**Caenorhabditis elegans PPM-type phosphatase domain-containing protein (CELE_Y54F10BM.1)**

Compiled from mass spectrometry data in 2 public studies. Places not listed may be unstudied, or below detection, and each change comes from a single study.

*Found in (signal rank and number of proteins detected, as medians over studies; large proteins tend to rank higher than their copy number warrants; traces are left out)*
- young adult [no. 3500 of 5400 (1 study)]

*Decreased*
- UV-B (60 mJ/cm2, 6 h) vs mock treatment [whole L1 larvae of Caenorhabditis elegans (wild type N2)]: 2.4-fold (n=5)
- UV-B (60 mJ/cm2, 6 h) vs mock treatment [whole L1 larvae of Caenorhabditis elegans lin-52(n771) mutants]: 1.6-fold (n=5)